## Photoaffinity labelling by a pyrrolopyrimidine α-helix mimetic probe in human SJSA-1 osteosarcoma cells, compared with the untagged parent compound [1-319 of 639]

Pyrrolopyrimidine α-helix mimetics are small molecules designed to copy the key side chains of the p53 helix and block its binding to MDM2 and MDMX, and SJSA-1 is an osteosarcoma line that carries amplified MDM2. Live cells were given a probe version of the compound (PP-2) that carries a light-activated diazirine and an alkyne handle. UV light cross-linked the probe to nearby proteins, which were then clicked to biotin, pulled down on Neutravidin and identified. The control cells received the parent compound without the handle, so proteins recovered from them are background binders of the resin.

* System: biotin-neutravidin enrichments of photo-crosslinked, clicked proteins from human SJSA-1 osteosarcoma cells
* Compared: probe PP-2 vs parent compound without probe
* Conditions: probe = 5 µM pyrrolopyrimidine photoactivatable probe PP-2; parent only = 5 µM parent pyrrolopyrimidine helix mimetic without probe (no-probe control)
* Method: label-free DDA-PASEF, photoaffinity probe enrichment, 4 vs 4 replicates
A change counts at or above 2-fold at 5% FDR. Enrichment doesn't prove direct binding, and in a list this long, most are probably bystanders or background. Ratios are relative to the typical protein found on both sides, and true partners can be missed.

Of 1327 proteins compared, 639 were enriched.

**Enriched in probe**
* Cytochrome c oxidase subunit 2 (MT-CO2) [P00403]: 13x
* Cytoskeleton-associated protein 4 (CKAP4) [Q07065]: 10x
* Non-selective voltage-gated ion channel VDAC2 (VDAC2) [P45880]: 8.6x
* Atlastin-3 (ATL3) [F5H6I7]: 7.8x
* Non-selective voltage-gated ion channel VDAC1 (VDAC1) [P21796]: 7.7x
* Membrane-bound acylglycerophosphatidylinositol O-acyltransferase MBOAT7 (MBOAT7) [Q96N66]: 7.3x
* FAS-associated factor 2 (FAF2) [Q96CS3]: 5.9x
* Prohibitin-2 (PHB2) [Q99623]: 5.8x
* Mitochondrial import receptor subunit TOM22 homolog (TOMM22) [Q9NS69]: 5.5x
* SUN domain-containing protein 1 (SUN1) [O94901]: 5.4x
* Thioredoxin-related transmembrane protein 1 (TMX1) [Q9H3N1]: 5.3x
* Aspartyl/asparaginyl beta-hydroxylase (ASPH) [Q12797]: 4.5x
* Dolichyl-diphosphooligosaccharide--protein glycosyltransferase subunit 1 (RPN1) [P04843]: 4.3x
* Sarcoplasmic/endoplasmic reticulum calcium ATPase 2 (ATP2A2) [P16615]: 4.3x
* Polypeptide N-acetylgalactosaminyltransferase 2 (GALNT2) [Q10471]: 4.3x
* Catechol O-methyltransferase (COMT) [P21964]: 4.2x
* Cytochrome c (CYCS) [P99999]: 4x
* NADH-cytochrome b5 reductase 3 (CYB5R3) [P00387]: 3.4x
* ADP/ATP translocase 3 (SLC25A6) [P12236]: 3.4x
* Calnexin (CANX) [P27824]: 3.3x
* Surfeit locus protein 4 (SURF4) [O15260]: 3x
* Cytochrome b5 type B (CYB5B) [O43169]: 3x
* Translocon-associated protein subunit alpha (SSR1) [P43307]: 2.9x
* Protein disulfide-isomerase (P4HB) [P07237]: 2.9x
* Spliceosome RNA helicase DDX39B (DDX39B) [Q13838]: 2.8x
* Aldo-keto reductase family 1 member B1 (AKR1B1) [P15121]: 2.8x
* Vesicle-trafficking protein SEC22b (SEC22B) [O75396]: 2.8x
* Eukaryotic translation initiation factor 3 subunit L (EIF3L) [Q9Y262]: 2.8x
* HLA class I histocompatibility antigen, A alpha chain (HLA-A) [P04439]: 2.7x
* Protein transport protein Sec61 subunit alpha isoform 1 (SEC61A1) [P61619]: 2.7x
* ADP-dependent glucokinase (ADPGK) [Q9BRR6]: 2.6x
* Sorting nexin-2 (SNX2) [O60749]: 2.6x
* Ras-related protein Rab-7a (RAB7A) [P51149]: 2.6x
* Mitochondrial 2-oxoglutarate/malate carrier protein (SLC25A11) [Q02978]: 2.6x
* Puromycin-sensitive aminopeptidase (NPEPPS) [P55786]: 2.5x
* Farnesyl pyrophosphate synthase (FDPS) [P14324]: 2.5x
* Tyrosine-protein kinase Fyn (FYN) [P06241]: 2.5x
* HLA class I histocompatibility antigen, B alpha chain (HLA-B) [P01889]: 2.4x
* Transmembrane 9 superfamily member 2 (TM9SF2) [Q99805]: 2.3x
* Rho-related GTP-binding protein RhoC (RHOC) [P08134]: 2.3x
* Proteasome subunit beta type-7 (PSMB7) [Q99436]: 2.3x
* Kinectin (KTN1) [Q86UP2]: 2.3x
* Ras-related protein Rap-1b (RAP1B) [P61224]: 2.3x
* Chloride intracellular channel protein 4 (CLIC4) [Q9Y696]: 2.3x
* Rab GDP dissociation inhibitor beta (GDI2) [P50395]: 2.2x
* Translocon-associated protein subunit delta (SSR4) [P51571]: 2.2x
* Dynactin subunit 2 (DCTN2) [Q13561]: 2.2x
* Heterogeneous nuclear ribonucleoprotein H (HNRNPH1) [P31943]: 2.2x
* Ubiquitin-conjugating enzyme E2 D3 (UBE2D3) [P61077]: 2.2x
* Calpain small subunit 1 (CAPNS1) [P04632]: 2.2x
* Vimentin (VIM) [P08670]: 2.2x
* Sideroflexin-1 (SFXN1) [Q9H9B4]: 2.2x
* Proteasome subunit beta type-1 (PSMB1) [P20618]: 2.1x
* Guanine nucleotide-binding protein G(s) subunit alpha isoforms short (GNAS) [P63092]: 2.1x
* Glutathione S-transferase P (GSTP1) [P09211]: 2.1x
* Integrin beta-1 (ITGB1) [P05556]: 2.1x
* Heterogeneous nuclear ribonucleoprotein R (HNRNPR) [O43390]: 2.1x
* Eukaryotic initiation factor 4A-II (EIF4A2) [Q14240]: 2.1x
* ADP/ATP translocase 2 (SLC25A5) [P05141]: 2x
* Ras-related protein Rab-1A (RAB1A) [P62820]: 2x
* Proteasome subunit beta type-6 (PSMB6) [P28072]: 2x
* Basigin (BSG) [P35613]: 2x
* Ras-related protein Rab-1B (RAB1B) [Q9H0U4]: 2x
* Dolichyl-diphosphooligosaccharide--protein glycosyltransferase 48 kDa subunit (DDOST) [P39656]: 2x
* Small ribosomal subunit protein eS27 (RPS27) [P42677]: 2x

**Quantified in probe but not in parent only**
* Membrane-associated progesterone receptor component 2 (PGRMC2) [O15173]: 4/4 replicates
* Golgi integral membrane protein 4 (GOLIM4) [O00461]: 4/4 replicates
* ATP-dependent zinc metalloprotease YME1L1 (YME1L1) [Q96TA2]: 4/4 replicates
* Transmembrane 9 superfamily member 3 (TM9SF3) [Q9HD45]: 4/4 replicates
* Hexokinase-2 (HK2) [P52789]: 4/4 replicates
* Prenylcysteine oxidase 1 (PCYOX1) [Q9UHG3]: 4/4 replicates
* Calcium load-activated calcium channel (TMCO1) [Q9UM00]: 4/4 replicates
* Reticulon-3 (RTN3) [O95197]: 4/4 replicates
* Putative lipid scramblase CLPTM1 (CLPTM1) [O96005]: 4/4 replicates
* Cytochrome c oxidase subunit 7A2, mitochondrial (COX7A2) [P14406]: 4/4 replicates
* Vacuole membrane protein 1 (VMP1) [Q96GC9]: 4/4 replicates
* Serine palmitoyltransferase 2 (SPTLC2) [O15270]: 4/4 replicates
* Signal peptide peptidase (HM13) [Q8TCT9]: 4/4 replicates
* Prenylcysteine oxidase 1-like (PCYOX1L) [Q8NBM8]: 4/4 replicates
* CAAX prenyl protease 1 homolog (ZMPSTE24) [O75844]: 4/4 replicates
* PRA1 family protein 2 (PRAF2) [O60831]: 4/4 replicates
* NADPH--cytochrome P450 reductase (POR) [P16435]: 4/4 replicates
* Nucleoporin NDC1 (NDC1) [Q9BTX1]: 4/4 replicates
* Adipocyte plasma membrane-associated protein (APMAP) [Q9HDC9]: 4/4 replicates
* Very-long-chain (3R)-3-hydroxyacyl-CoA dehydratase 3 (HACD3) [Q9P035]: 4/4 replicates
* Membrane-associated progesterone receptor component 1 (PGRMC1) [O00264]: 4/4 replicates
* Transmembrane protein 245 (TMEM245) [Q9H330]: 4/4 replicates
* Protein sel-1 homolog 1 (SEL1L) [Q9UBV2]: 4/4 replicates
* Threonylcarbamoyladenosine tRNA methylthiotransferase (CDKAL1) [Q5VV42]: 4/4 replicates
* Phosphatidylinositol transfer protein beta isoform (PITPNB) [P48739]: 4/4 replicates
* Sphingosine-1-phosphate lyase 1 (SGPL1) [O95470]: 4/4 replicates
* Transmembrane 9 superfamily member 4 (TM9SF4) [Q92544]: 4/4 replicates
* Dolichyl-diphosphooligosaccharide--protein glycosyltransferase subunit STT3A (STT3A) [P46977]: 4/4 replicates
* Protein DEK (DEK) [P35659]: 4/4 replicates
* Protein YIF1A (YIF1A) [O95070]: 4/4 replicates
* Zinc transporter 7 (SLC30A7) [Q8NEW0]: 4/4 replicates
* Transmembrane protein 43 (TMEM43) [Q9BTV4]: 4/4 replicates
* Palmitoyl-protein thioesterase 1 (PPT1) [P50897]: 4/4 replicates
* Very-long-chain 3-oxoacyl-CoA reductase (HSD17B12) [Q53GQ0]: 4/4 replicates
* Tripeptidyl-peptidase 1 (TPP1) [O14773]: 4/4 replicates
* Tyrosine-protein phosphatase non-receptor type 1 (PTPN1) [P18031]: 4/4 replicates
* Paraoxonase (PON2) [A0A0J9YXF2]: 4/4 replicates
* Nucleobindin-2 (NUCB2) [P80303]: 4/4 replicates
* Transducin beta-like protein 2 (TBL2) [Q9Y4P3]: 4/4 replicates
* Ras-related protein Rab-11B (RAB11B) [Q15907]: 4/4 replicates
* Translocating chain-associated membrane protein 1 (TRAM1) [Q15629]: 4/4 replicates
* PAT complex subunit CCDC47 (CCDC47) [Q96A33]: 4/4 replicates
* GPI-anchor transamidase component GPAA1 (GPAA1) [O43292]: 4/4 replicates
* Probable glutathione peroxidase 8 (GPX8) [Q8TED1]: 4/4 replicates
* Protein AAR2 homolog (AAR2) [Q9Y312]: 4/4 replicates
* Extended synaptotagmin-2 (ESYT2) [A0A499FIX8]: 4/4 replicates
* ATP synthase F(0) complex subunit k, mitochondrial (ATP5MK) [Q96IX5]: 4/4 replicates
* Heme oxygenase 2 (HMOX2) [P30519]: 4/4 replicates
* Dystonin (DST) [Q03001]: 4/4 replicates
* Dynamin-like GTPase OPA1, mitochondrial (OPA1) [O60313]: 4/4 replicates
* Mitochondrial import inner membrane translocase subunit Tim17-A (TIMM17A) [Q99595]: 4/4 replicates
* Secretory carrier-associated membrane protein 3 (SCAMP3) [O14828]: 4/4 replicates
* Protein disulfide-isomerase TMX3 (TMX3) [Q96JJ7]: 4/4 replicates
* Adenosine 3'-phospho 5'-phosphosulfate transporter 1 (SLC35B2) [Q8TB61]: 4/4 replicates
* Sulfide:quinone oxidoreductase, mitochondrial (SQOR) [Q9Y6N5]: 4/4 replicates
* Neutral cholesterol ester hydrolase 1 (NCEH1) [Q6PIU2]: 4/4 replicates
* Very-long-chain enoyl-CoA reductase (TECR) [Q9NZ01]: 4/4 replicates
* SUN domain-containing protein 2 (SUN2) [Q9UH99]: 4/4 replicates
* ER membrane protein complex subunit 1 (EMC1) [Q8N766]: 4/4 replicates
* 3-ketodihydrosphingosine reductase (KDSR) [Q06136]: 4/4 replicates
* Anoctamin-10 (ANO10) [Q9NW15]: 4/4 replicates
* Endoplasmic reticulum-Golgi intermediate compartment protein 3 (ERGIC3) [Q9Y282]: 4/4 replicates
* Emerin (EMD) [P50402]: 4/4 replicates
* Beta-1,4 N-acetylgalactosaminyltransferase 1 (B4GALNT1) [Q00973]: 4/4 replicates
* Transmembrane protein 33 (TMEM33) [P57088]: 4/4 replicates
* Lysophospholipid acyltransferase 5 (LPCAT3) [Q6P1A2]: 4/4 replicates
* Derlin-1 (DERL1) [Q9BUN8]: 4/4 replicates
* Carbohydrate sulfotransferase 14 (CHST14) [Q8NCH0]: 4/4 replicates
* Integrin beta (ITGB2) [A0A494C0X7]: 4/4 replicates
* Mitochondrial proton/calcium exchanger protein (LETM1) [O95202]: 4/4 replicates
* Eukaryotic translation initiation factor 2 subunit 1 (EIF2S1) [P05198]: 4/4 replicates
* Isocitrate dehydrogenase [NADP] cytoplasmic (IDH1) [O75874]: 4/4 replicates
* Protein LYRIC (MTDH) [Q86UE4]: 4/4 replicates
* Cytochrome c1, heme protein, mitochondrial (CYC1) [P08574]: 4/4 replicates
* 1-acyl-sn-glycerol-3-phosphate acyltransferase epsilon (AGPAT5) [Q9NUQ2]: 4/4 replicates
* Apoptosis-inducing factor 1, mitochondrial (AIFM1) [O95831]: 4/4 replicates
* Mitochondrial import inner membrane translocase subunit TIM50 (TIMM50) [Q3ZCQ8]: 4/4 replicates
* Testis-expressed protein 264 (TEX264) [Q9Y6I9]: 4/4 replicates
* ATP synthase peripheral stalk subunit b, mitochondrial (ATP5PB) [P24539]: 4/4 replicates
* Aldehyde dehydrogenase family 3 member A2 (ALDH3A2) [P51648]: 4/4 replicates
* Mitochondrial dicarboxylate carrier (SLC25A10) [Q9UBX3]: 4/4 replicates
* ADP-ribosylation factor-like protein 6-interacting protein 6 (ARL6IP6) [Q8N6S5]: 4/4 replicates
* Endoplasmic reticulum-Golgi intermediate compartment protein 1 (ERGIC1) [Q969X5]: 4/4 replicates
* CTP synthase 1 (CTPS1) [P17812]: 4/4 replicates
* Serine palmitoyltransferase 1 (SPTLC1) [O15269]: 4/4 replicates
* Endoplasmic reticulum transmembrane helix translocase (ATP13A1) [Q9HD20]: 4/4 replicates
* Ankyrin repeat and LEM domain-containing protein 2 (ANKLE2) [Q86XL3]: 4/4 replicates
* Ankyrin repeat domain-containing protein 13A (ANKRD13A) [Q8IZ07]: 4/4 replicates
* Ras-related protein Rab-18 (RAB18) [Q9NP72]: 4/4 replicates
* Stimulator of interferon genes protein (STING1) [Q86WV6]: 4/4 replicates
* Alpha-mannosidase 2 (MAN2A1) [Q16706]: 4/4 replicates
* Ribosomal L1 domain-containing protein 1 (RSL1D1) [O76021]: 4/4 replicates
* Intermembrane lipid transfer protein VPS13A (VPS13A) [Q96RL7]: 4/4 replicates
* Tumor protein p53-inducible protein 11 (TP53I11) [O14683]: 4/4 replicates
* High affinity cationic amino acid transporter 1 (SLC7A1) [P30825]: 4/4 replicates
* Mitochondrial outer membrane protein SLC25A46 (SLC25A46) [Q96AG3]: 4/4 replicates
* Non-selective voltage-gated ion channel VDAC3 (VDAC3) [Q9Y277]: 4/4 replicates
* Ras-related protein Rab-3B (RAB3B) [P20337]: 4/4 replicates
* 6-phosphogluconate dehydrogenase, decarboxylating (PGD) [P52209]: 4/4 replicates
* Lysophosphatidylserine lipase ABHD12 (ABHD12) [Q8N2K0]: 4/4 replicates
* Erlin-2 (ERLIN2) [O94905]: 4/4 replicates
* Man(5)GlcNAc(2)-PP-dolichol translocation protein RFT1 (RFT1) [Q96AA3]: 4/4 replicates
* Vesicle-associated membrane protein-associated protein A (VAPA) [Q9P0L0]: 4/4 replicates
* Calcium-transporting ATPase type 2C member 1 (ATP2C1) [P98194]: 4/4 replicates
* Signal peptidase complex subunit 2 (SPCS2) [Q15005]: 4/4 replicates
* Very long chain fatty acid elongase 5 (ELOVL5) [Q9NYP7]: 4/4 replicates
* Phosphatidylserine lipase ABHD16A (ABHD16A) [O95870]: 4/4 replicates
* Collagen alpha-1(XIII) chain (COL13A1) [Q5TAT6]: 4/4 replicates
* DnaJ homolog subfamily C member 1 (DNAJC1) [Q96KC8]: 4/4 replicates
* Nuclear pore complex protein Nup155 (NUP155) [O75694]: 4/4 replicates
* Transmembrane emp24 domain-containing protein 9 (TMED9) [Q9BVK6]: 4/4 replicates
* Sterol-4-alpha-carboxylate 3-dehydrogenase, decarboxylating (NSDHL) [Q15738]: 4/4 replicates
* DNA topoisomerase 1 (TOP1) [P11387]: 4/4 replicates
* Ubiquitin-associated domain-containing protein 2 (UBAC2) [Q8NBM4]: 4/4 replicates
* Mitochondrial import receptor subunit TOM40 homolog (TOMM40) [O96008]: 4/4 replicates
* Apolipoprotein L2 (APOL2) [Q9BQE5]: 4/4 replicates
* NADH dehydrogenase [ubiquinone] 1 beta subcomplex subunit 3 (NDUFB3) [O43676]: 4/4 replicates
* Procollagen-lysine,2-oxoglutarate 5-dioxygenase 1 (PLOD1) [Q02809]: 4/4 replicates
* Saccharopine dehydrogenase-like oxidoreductase (SCCPDH) [Q8NBX0]: 4/4 replicates
* Signal transducer and activator of transcription 1-alpha/beta (STAT1) [P42224]: 4/4 replicates
* 26S proteasome regulatory subunit 8 (PSMC5) [P62195]: 4/4 replicates
* Integrin beta-3 (ITGB3) [P05106]: 4/4 replicates
* Dolichyl-phosphate beta-glucosyltransferase (ALG5) [Q9Y673]: 4/4 replicates
* Fatty acyl-CoA reductase 1 (FAR1) [Q8WVX9]: 4/4 replicates
* Mitochondrial inner membrane protein OXA1L (OXA1L) [Q15070]: 4/4 replicates
* Heat shock protein 75 kDa, mitochondrial (TRAP1) [Q12931]: 4/4 replicates
* Small acidic protein (SMAP) [O00193]: 4/4 replicates
* UDP-glucose:glycoprotein glucosyltransferase 1 (UGGT1) [Q9NYU2]: 4/4 replicates
* Sorting and assembly machinery component 50 homolog (SAMM50) [Q9Y512]: 4/4 replicates
* Succinate dehydrogenase [ubiquinone] iron-sulfur subunit, mitochondrial (SDHB) [P21912]: 4/4 replicates
* Electrogenic aspartate/glutamate antiporter SLC25A13, mitochondrial (SLC25A13) [Q9UJS0]: 4/4 replicates
* DNA polymerase delta catalytic subunit (POLD1) [P28340]: 4/4 replicates
* Signal peptidase complex catalytic subunit SEC11A (SEC11A) [P67812]: 4/4 replicates
* Ceramide synthase 2 (CERS2) [Q96G23]: 4/4 replicates
* Carnitine O-palmitoyltransferase 2, mitochondrial (CPT2) [P23786]: 4/4 replicates
* 40S ribosomal protein S15a (H3BN98): 4/4 replicates
* Procathepsin L (CTSL) [P07711]: 4/4 replicates
* E3 ubiquitin-protein ligase MARCHF5 (MARCHF5) [Q9NX47]: 4/4 replicates
* TraB domain-containing protein (TRABD) [Q9H4I3]: 4/4 replicates
* Cofilin-2 (CFL2) [Q9Y281]: 4/4 replicates
* Presequence protease, mitochondrial (PITRM1) [Q5JRX3]: 4/4 replicates
* Epoxide hydrolase 1 (EPHX1) [P07099]: 4/4 replicates
* SWI/SNF complex subunit SMARCC2 (SMARCC2) [Q8TAQ2]: 4/4 replicates
* Protein sprouty homolog 4 (SPRY4) [Q9C004]: 4/4 replicates
* Proteasome subunit beta type-3 (PSMB3) [P49720]: 4/4 replicates
* Torsin-1A-interacting protein 1 (TOR1AIP1) [Q5JTV8]: 4/4 replicates
* 26S proteasome non-ATPase regulatory subunit 13 (PSMD13) [Q9UNM6]: 4/4 replicates
* Protein NipSnap homolog 1 (NIPSNAP1) [Q9BPW8]: 4/4 replicates
* Cytochrome c oxidase assembly protein COX20, mitochondrial (COX20) [Q5RI15]: 4/4 replicates
* Mitotic checkpoint protein BUB3 (BUB3) [O43684]: 4/4 replicates
* Putative divalent cation/proton antiporter TMEM165 (TMEM165) [Q9HC07]: 4/4 replicates
* Prostaglandin reductase 1 (PTGR1) [Q14914]: 4/4 replicates
* Ras-related protein Rab-8A (RAB8A) [P61006]: 4/4 replicates
* Transmembrane protein 214 (TMEM214) [Q6NUQ4]: 4/4 replicates
* Polymerase delta-interacting protein 3 (POLDIP3) [Q9BY77]: 4/4 replicates
* ELMO domain-containing protein 2 (ELMOD2) [Q8IZ81]: 4/4 replicates
* TIR domain-containing adapter molecule 2 (TICAM2) [Q86XR7]: 4/4 replicates
* Translocation protein SEC63 homolog (SEC63) [Q9UGP8]: 4/4 replicates
* Squalene synthase (FDFT1) [P37268]: 4/4 replicates
* Eukaryotic translation initiation factor 5 (EIF5) [P55010]: 4/4 replicates
* Lipid scramblase CLPTM1L (CLPTM1L) [Q96KA5]: 4/4 replicates
* Transmembrane protein 205 (TMEM205) [Q6UW68]: 4/4 replicates
* OCIA domain-containing protein 1 (OCIAD1) [Q9NX40]: 4/4 replicates
* Calcium uptake protein 1, mitochondrial (MICU1) [Q9BPX6]: 4/4 replicates
* Dolichyl-diphosphooligosaccharide--protein glycosyltransferase subunit 2 (RPN2) [P04844]: 4/4 replicates
* Neutral amino acid transporter B(0) (SLC1A5) [Q15758]: 4/4 replicates
* Vitamin-K-epoxide reductase (warfarin-sensitive) (VKORC1L1) [A0A3B3ISV4]: 4/4 replicates
* Mas-related G-protein coupled receptor member F (MRGPRF) [Q96AM1]: 4/4 replicates
* LEM domain-containing protein 2 (LEMD2) [Q8NC56]: 4/4 replicates
* Regulator of microtubule dynamics protein 3 (RMDN3) [Q96TC7]: 4/4 replicates
* G-protein coupled receptor-associated protein LMBRD2 (LMBRD2) [Q68DH5]: 4/4 replicates
* Importin-9 (IPO9) [Q96P70]: 4/4 replicates
* Tapasin (TAPBP) [O15533]: 4/4 replicates
* Membralin (TMEM259) [Q4ZIN3]: 4/4 replicates
* ATPase family AAA domain-containing protein 3A (ATAD3A) [Q9NVI7]: 4/4 replicates
* Protein THEM6 (THEM6) [Q8WUY1]: 4/4 replicates
* Insulin-like growth factor 2 mRNA-binding protein 3 (IGF2BP3) [O00425]: 4/4 replicates
* Lysosome membrane protein 2 (SCARB2) [Q14108]: 4/4 replicates
* Microsomal glutathione S-transferase 2 (MGST2) [Q99735]: 4/4 replicates
* Chloride channel CLIC-like protein 1 (CLCC1) [Q96S66]: 4/4 replicates
* Antigen peptide transporter 1 (TAP1) [Q03518]: 4/4 replicates
* Importin-7 (IPO7) [O95373]: 4/4 replicates
* Beta-hexosaminidase subunit beta (HEXB) [P07686]: 4/4 replicates
* Vesicular integral-membrane protein VIP36 (LMAN2) [Q12907]: 4/4 replicates
* Nck-associated protein 1 (NCKAP1) [Q9Y2A7]: 4/4 replicates
* BOS complex subunit NOMO1 (NOMO1) [Q15155]: 4/4 replicates
* Extended synaptotagmin-1 (ESYT1) [Q9BSJ8]: 4/4 replicates
* Signal peptidase complex subunit 1 (SPCS1) [A0A5F9YFS9]: 4/4 replicates
* ATP-dependent translocase ABCB1 (ABCB1) [P08183]: 4/4 replicates
* Dolichyl-diphosphooligosaccharide--protein glycosyltransferase subunit TUSC3 (TUSC3) [Q13454]: 4/4 replicates
* Sodium/potassium-transporting ATPase subunit beta-1 (ATP1B1) [P05026]: 4/4 replicates
* AP-2 complex subunit mu (AP2M1) [Q96CW1]: 4/4 replicates
* NADH dehydrogenase [ubiquinone] 1 beta subcomplex subunit 8, mitochondrial (NDUFB8) [O95169]: 4/4 replicates
* Mannose-P-dolichol utilization defect 1 protein (MPDU1) [O75352]: 4/4 replicates
* Choline transporter-like protein 1 (SLC44A1) [Q8WWI5]: 4/4 replicates
* SEC23-interacting protein (SEC23IP) [Q9Y6Y8]: 4/4 replicates
* Endothelin-converting enzyme 1 (ECE1) [P42892]: 4/4 replicates
* Nurim (NRM) [Q8IXM6]: 4/4 replicates
* Protein GPR107 (GPR107) [Q5VW38]: 4/4 replicates
* Protein-S-isoprenylcysteine O-methyltransferase (ICMT) [O60725]: 4/4 replicates
* Pyruvate dehydrogenase E1 component subunit beta, mitochondrial (PDHB) [P11177]: 4/4 replicates
* Threonine--tRNA ligase 1, cytoplasmic (TARS1) [P26639]: 4/4 replicates
* Phosphatidylinositol-3-phosphatase SAC1 (SACM1L) [Q9NTJ5]: 4/4 replicates
* BRI3-binding protein (BRI3BP) [Q8WY22]: 4/4 replicates
* GPI-anchor transamidase component PIGT (PIGT) [Q969N2]: 4/4 replicates
* Volume-regulated anion channel subunit LRRC8C (LRRC8C) [Q8TDW0]: 4/4 replicates
* Peptidyl-prolyl cis-trans isomerase FKBP8 (FKBP8) [Q14318]: 4/4 replicates
* Guanine nucleotide-binding protein G(i) subunit alpha-3 (GNAI3) [P08754]: 4/4 replicates
* Glutaminase kidney isoform, mitochondrial (GLS) [O94925]: 4/4 replicates
* Guanine nucleotide-exchange factor SEC12 (PREB) [Q9HCU5]: 4/4 replicates
* Glutamine--fructose-6-phosphate aminotransferase [isomerizing] 1 (GFPT1) [Q06210]: 4/4 replicates
* Ceramide glucosyltransferase (UGCG) [Q16739]: 4/4 replicates
* Transmembrane protein 230 (TMEM230) [Q96A57]: 4/4 replicates
* Alpha-1,2-mannosyltransferase ALG9 (ALG9) [Q9H6U8]: 4/4 replicates
* Reticulon-1 (RTN1) [Q16799]: 4/4 replicates
* Survival motor neuron protein (SMN1) [Q16637]: 4/4 replicates
* Signal peptidase complex subunit 3 (SPCS3) [P61009]: 4/4 replicates
* Methionine aminopeptidase 2 (METAP2) [P50579]: 4/4 replicates
* Acid ceramidase (ASAH1) [Q13510]: 4/4 replicates
* Signal recognition particle subunit SRP72 (SRP72) [O76094]: 4/4 replicates
* Protein FAM162A (FAM162A) [Q96A26]: 4/4 replicates
* Lysophosphatidylcholine acyltransferase 1 (LPCAT1) [Q8NF37]: 4/4 replicates
* Synaptobrevin homolog YKT6 (YKT6) [O15498]: 4/4 replicates
* Aladin (AAAS) [Q9NRG9]: 4/4 replicates
* Mitochondrial import inner membrane translocase subunit Tim23 (TIMM23) [O14925]: 4/4 replicates
* Wolframin (WFS1) [O76024]: 4/4 replicates
* Basal cell adhesion molecule (BCAM) [P50895]: 4/4 replicates
* Golgi resident protein GCP60 (ACBD3) [Q9H3P7]: 4/4 replicates
* Nucleolar protein 56 (NOP56) [O00567]: 4/4 replicates
* Nuclear envelope integral membrane protein 1 (NEMP1) [O14524]: 4/4 replicates
* Oligosaccharyltransferase complex subunit OSTC (OSTC) [Q9NRP0]: 4/4 replicates
* Structural maintenance of chromosomes protein 3 (SMC3) [Q9UQE7]: 4/4 replicates
* Protein Niban 1 (NIBAN1) [Q9BZQ8]: 4/4 replicates
* Sorting nexin-14 (SNX14) [Q9Y5W7]: 4/4 replicates
* S-phase kinase-associated protein 1 (SKP1) [P63208]: 4/4 replicates
* Derlin-2 (DERL2) [Q9GZP9]: 4/4 replicates
* Serine/threonine-protein phosphatase 2A 56 kDa regulatory subunit delta isoform (PPP2R5D) [Q14738]: 4/4 replicates
* Mitochondrial inner membrane m-AAA protease component AFG3L2 (AFG3L2) [Q9Y4W6]: 4/4 replicates
* Atlastin-2 (ATL2) [Q8NHH9]: 4/4 replicates
* Probable C-mannosyltransferase DPY19L1 (DPY19L1) [A0A1B0GW05]: 4/4 replicates
* RNA cytosine C(5)-methyltransferase NSUN2 (NSUN2) [Q08J23]: 4/4 replicates
* Beta-galactosidase (GLB1) [P16278]: 4/4 replicates
* Mitochondrial import receptor subunit TOM70 (TOMM70) [O94826]: 4/4 replicates
* NPC intracellular cholesterol transporter 1 (NPC1) [O15118]: 4/4 replicates
* Glyoxalase domain-containing protein 4 (GLOD4) [Q9HC38]: 4/4 replicates
* Signal recognition particle subunit SRP68 (SRP68) [Q9UHB9]: 4/4 replicates
* Insulin receptor substrate 2 (IRS2) [Q9Y4H2]: 4/4 replicates
* Mitochondrial carnitine/acylcarnitine carrier protein (SLC25A20) [O43772]: 4/4 replicates
* Transmembrane protein 160 (TMEM160) [Q9NX00]: 4/4 replicates
* Vacuolar ATPase assembly integral membrane protein VMA21 (VMA21) [Q3ZAQ7]: 4/4 replicates
* Complex I assembly factor ACAD9, mitochondrial (ACAD9) [Q9H845]: 4/4 replicates
* Endoplasmic reticulum junction formation protein lunapark (LNPK) [Q9C0E8]: 4/4 replicates
* Sorting nexin-5 (SNX5) [Q9Y5X3]: 4/4 replicates
* Dehydrogenase/reductase SDR family member 7 (DHRS7) [Q9Y394]: 4/4 replicates

The most strongly enriched proteins are mainly membrane proteins of the endoplasmic reticulum and mitochondria, such as VDAC1 and VDAC2, CKAP4, atlastin-3, calnexin, TOM22 and prohibitin-2. Diazirine photo-crosslinkers often label these proteins whatever scaffold they are attached to. Enrichment over the untagged control shows that the probe labelled a protein, not that the protein binds the parent drug specifically.